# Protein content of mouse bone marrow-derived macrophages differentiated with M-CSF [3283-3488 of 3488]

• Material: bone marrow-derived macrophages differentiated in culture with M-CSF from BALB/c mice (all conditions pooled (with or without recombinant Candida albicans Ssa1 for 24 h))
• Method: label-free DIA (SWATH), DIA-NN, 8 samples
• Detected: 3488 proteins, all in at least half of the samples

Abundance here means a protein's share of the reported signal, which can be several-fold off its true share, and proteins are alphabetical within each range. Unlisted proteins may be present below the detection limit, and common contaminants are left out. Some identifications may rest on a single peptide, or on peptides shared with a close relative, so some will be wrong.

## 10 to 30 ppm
Gene name,Description
Agpat3,1-acyl-sn-glycerol-3-phosphate acyltransferase gamma
Alkbh5,RNA demethylase ALKBH5
Ankle2,Ankyrin repeat and LEM domain-containing protein 2
Apba1,Amyloid-beta A4 precursor protein-binding family A member 1
Atg4b,Cysteine protease ATG4B
Atl2,Atlastin-2
Atxn10,Ataxin-10
B3glct,"Beta-1,3-glucosyltransferase"
Babam2,BRISC and BRCA1-A complex member 2
Bad,Bcl2-associated agonist of cell death
Ccdc9,Coiled-coil domain-containing protein 9
Ccl6,C-C motif chemokine 6
Cd200,OX-2 membrane glycoprotein
Clec4e,C-type lectin domain family 4 member E
Clp1,Polyribonucleotide 5'-hydroxyl-kinase Clp1
Clptm1l,Lipid scramblase CLPTM1L
COA4,"Cytochrome c oxidase assembly factor 4 homolog, mitochondrial"
Col18a1,Collagen alpha-1(XVIII) chain
Crnkl1,Crooked neck-like protein 1
Csad,Cysteine sulfinic acid decarboxylase
Ctu2,Cytoplasmic tRNA 2-thiolation protein 2
Cyp20a1,Cytochrome P450 20A1
Ddhd2,Triacylglycerol hydrolase DDHD2
Dhx30,ATP-dependent RNA helicase DHX30
Dnajb12,DnaJ homolog subfamily B member 12
Dock1,Dedicator of cytokinesis protein 1
Dut,Deoxyuridine 5'-triphosphate nucleotidohydrolase
Ebna1bp2,Probable rRNA-processing protein EBP2
Ebp,"3-beta-hydroxysteroid-Delta(8),Delta(7)-isomerase"
Egln1,Egl nine homolog 1
Eif2b1,Translation initiation factor eIF2B subunit alpha
Eif2b2,Translation initiation factor eIF2B subunit beta
Enoph1,Enolase-phosphatase E1
Ergic2,Endoplasmic reticulum-Golgi intermediate compartment protein 2
Exosc1,Exosome complex component CSL4
Fam107b,Protein FAM107B
Fam20c,Extracellular serine/threonine protein kinase FAM20C
Fcgrt,IgG receptor FcRn large subunit p51
Fip1l1,Pre-mRNA 3'-end-processing factor FIP1
Fkrp,Ribitol 5-phosphate transferase FKRP
Fndc3b,Fibronectin type III domain-containing protein 3B
Fuom,Fucose mutarotase
Gale,UDP-glucose 4-epimerase
Gipc1,PDZ domain-containing protein GIPC1
Golga4,Golgin subfamily A member 4
Golph3,Golgi phosphoprotein 3
Gtf2b,Transcription initiation factor IIB
Gys1,"Glycogen [starch] synthase, muscle"
H2-Q8,"H-2 class I histocompatibility antigen, Q8 alpha chain"
Hdac6,Protein deacetylase HDAC6
Heatr5a,HEAT repeat-containing protein 5A
Heatr5b,HEAT repeat-containing protein 5B
Helz2,3'-5' exoribonuclease HELZ2
Ifrd1,Interferon-related developmental regulator 1
Iqsec1,IQ motif and SEC7 domain-containing protein 1
Irf9,Interferon regulatory factor 9
Kctd16,BTB/POZ domain-containing protein KCTD16
Lhfpl2,LHFPL tetraspan subfamily member 2 protein
Limd1,LIM domain-containing protein 1
Llgl1,Lethal(2) giant larvae protein homolog 1
Lpcat1,Lysophosphatidylcholine acyltransferase 1
Ndufs4,"NADH dehydrogenase [ubiquinone] iron-sulfur protein 4, mitochondrial"
Nelfa,Negative elongation factor A
Nfatc2,"Nuclear factor of activated T-cells, cytoplasmic 2"
Ngp,Neutrophilic granule protein
Ninj1,Ninjurin-1
Nol11,Nucleolar protein 11
Nup107,Nuclear pore complex protein Nup107
Nup160,Nuclear pore complex protein Nup160
P3h1,Prolyl 3-hydroxylase 1
Pacc1,Proton-activated chloride channel
Parp3,Protein mono-ADP-ribosyltransferase PARP3
Patl1,Protein PAT1 homolog 1
Pdk3,"[Pyruvate dehydrogenase (acetyl-transferring)] kinase isozyme 3, mitochondrial"
Pds5a,Sister chromatid cohesion protein PDS5 homolog A
Pfdn5,Prefoldin subunit 5
Pgm2l1,"Glucose 1,6-bisphosphate synthase"
Phpt1,14 kDa phosphohistidine phosphatase
Pigs,GPI-anchor transamidase component PIGS
Ppcs,Phosphopantothenate--cysteine ligase
Ppp2r1b,Serine/threonine-protein phosphatase 2A 65 kDa regulatory subunit A beta isoform
Ppp2r5e,Serine/threonine-protein phosphatase 2A 56 kDa regulatory subunit epsilon isoform
Prp4k,Serine/threonine-protein kinase PRP4 homolog
Psip1,PC4 and SFRS1-interacting protein
Qrich1,Transcriptional regulator QRICH1
Rabgef1,Rab5 GDP/GTP exchange factor
Rad54b,DNA repair and recombination protein RAD54B
Rbm42,RNA-binding protein 42
Rnf40,E3 ubiquitin-protein ligase BRE1B
Rpa1,Replication protein A 70 kDa DNA-binding subunit
Rwdd1,RWD domain-containing protein 1
Senp3,Sentrin-specific protease 3
Setd3,Actin-histidine N-methyltransferase
Slc44a1,Choline transporter-like protein 1
Slc7a2,Cationic amino acid transporter 2
Smap1,Stromal membrane-associated protein 1
Spp1,Osteopontin
Stx16,Syntaxin-16
Susd6,Sushi domain-containing protein 6
Taco1,Translational activator of cytochrome c oxidase 1
Tigar,"Fructose-2,6-bisphosphatase TIGAR"
Tmem65,Transmembrane protein 65
Tor1a,Torsin-1A
Tor2a,Torsin-2A
Trmt6,tRNA (adenine(58)-N(1))-methyltransferase non-catalytic subunit TRM6
Tut7,Terminal uridylyltransferase 7
Txndc9,Thioredoxin domain-containing protein 9
Ube2o,(E3-independent) E2 ubiquitin-conjugating enzyme UBE2O
Uhrf2,E3 ubiquitin-protein ligase UHRF2
Uqcr10,Cytochrome b-c1 complex subunit 9
Uvrag,UV radiation resistance-associated protein
Vti1a,Vesicle transport through interaction with t-SNAREs homolog 1A
Wdfy3,WD repeat and FYVE domain-containing protein 3
Wdr41,WD repeat-containing protein 41
Yipf5,Protein YIPF5
Ythdc1,YTH domain-containing protein 1
Ythdf3,YTH domain-containing family protein 3
Zc3h13,Zinc finger CCCH domain-containing protein 13
Zc3h14,Zinc finger CCCH domain-containing protein 14
Zc3hc1,Zinc finger C3HC-type protein 1
Zfand2b,AN1-type zinc finger protein 2B
Zmiz1,Zinc finger MIZ domain-containing protein 1
Znfx1,NFX1-type zinc finger-containing protein 1

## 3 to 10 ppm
Gene,Description
Adam15,Disintegrin and metalloproteinase domain-containing protein 15
Agpat2,1-acyl-sn-glycerol-3-phosphate acyltransferase beta
Antxr2,Anthrax toxin receptor 2
Asrgl1,Isoaspartyl peptidase/L-asparaginase
Bysl,Bystin
Camk1,Calcium/calmodulin-dependent protein kinase type 1
Ccdc86,Coiled-coil domain-containing protein 86
Ccr5,C-C chemokine receptor type 5
Cdkn1b,Cyclin-dependent kinase inhibitor 1B
Coq8b,"Atypical kinase COQ8B, mitochondrial"
Coq9,"Ubiquinone biosynthesis protein COQ9, mitochondrial"
Dcaf8,DDB1- and CUL4-associated factor 8
Ddx56,Probable ATP-dependent RNA helicase DDX56
Dennd1b,DENN domain-containing protein 1B
Dnajc2,DnaJ homolog subfamily C member 2
Eif1ax,"Eukaryotic translation initiation factor 1A, X-chromosomal"
Exosc10,Exosome complex component 10
Fahd1,"Oxaloacetate tautomerase FAHD1, mitochondrial"
Flnc,Filamin-C
Gfm2,"Ribosome-releasing factor 2, mitochondrial"
Ghdc,GH3 domain-containing protein
Gorasp1,Golgi reassembly-stacking protein 1
Grcc10,Protein C10
Gtf2a2,Transcription initiation factor IIA subunit 2
Hdgfl2,Hepatoma-derived growth factor-related protein 2
Hmgn2,Non-histone chromosomal protein HMG-17
Hps6,BLOC-2 complex member HPS6
Inpp5f,Phosphatidylinositide phosphatase SAC2
Lclat1,Lysocardiolipin acyltransferase 1
Ldlrap1,Low density lipoprotein receptor adapter protein 1
Lrmda,Leucine-rich melanocyte differentiation-associated protein
Map4k4,Mitogen-activated protein kinase kinase kinase kinase 4
Mcub,"Calcium uniporter regulatory subunit MCUb, mitochondrial"
Mcur1,Mitochondrial calcium uniporter regulator 1
Mrpl15,Large ribosomal subunit protein uL15m
Mrpl19,Large ribosomal subunit protein bL19m
Mrps18b,Small ribosomal subunit protein mS40
Mrps27,Small ribosomal subunit protein mS27
Ncbp3,Nuclear cap-binding protein subunit 3
Ndrg3,Protein NDRG3
Nes,Nestin
Nfkbie,NF-kappa-B inhibitor epsilon
Nhp2,H/ACA ribonucleoprotein complex subunit 2
Notch1,Neurogenic locus notch homolog protein 1
Notch2,Neurogenic locus notch homolog protein 2
Optn,Optineurin
Ppan,Suppressor of SWI4 1 homolog
Ppp1r2,Protein phosphatase inhibitor 2
Ppwd1,Peptidylprolyl isomerase domain and WD repeat-containing protein 1
Prkab1,5'-AMP-activated protein kinase subunit beta-1
Prpf38b,Pre-mRNA-splicing factor 38B
Psmg1,Proteasome assembly chaperone 1
Psmg3,Proteasome assembly chaperone 3
Q8C708,Transmembrane protein C16orf54 homolog
Rabl6,Rab-like protein 6
Rbm15,RNA-binding protein 15
Rmnd5a,E3 ubiquitin-protein ligase RMND5A
Rnf135,E3 ubiquitin-protein ligase RNF135
Rnf149,E3 ubiquitin-protein ligase RNF149
Rnf2,E3 ubiquitin-protein ligase RING2
Rpf2,Ribosome production factor 2 homolog
Rps6kc1,Ribosomal protein S6 kinase delta-1
Sbf1,Myotubularin-related protein 5
Serpina3k,Serine protease inhibitor A3K
Sirt5,"NAD-dependent protein deacylase sirtuin-5, mitochondrial"
Slc48a1,Heme transporter HRG1
Smim29,Small integral membrane protein 29
Smpd4,Sphingomyelin phosphodiesterase 4
Steap3,Metalloreductase STEAP3
Stim2,Stromal interaction molecule 2
Stn1,CST complex subunit STN1
Taok1,Serine/threonine-protein kinase TAO1
Tbc1d9b,TBC1 domain family member 9B
Tbl2,Transducin beta-like protein 2
Tmem126a,Transmembrane protein 126A
Tmsb10,Thymosin beta-10
Tmx2,Thioredoxin-related transmembrane protein 2
Txlna,Alpha-taxilin
Uba52,Ubiquitin-ribosomal protein eL40 fusion protein
Ubr2,E3 ubiquitin-protein ligase UBR2
Wdr7,WD repeat-containing protein 7

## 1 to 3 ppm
Gene,Protein
Gabpa,GA-binding protein alpha chain
Mpi,Mannose-6-phosphate isomerase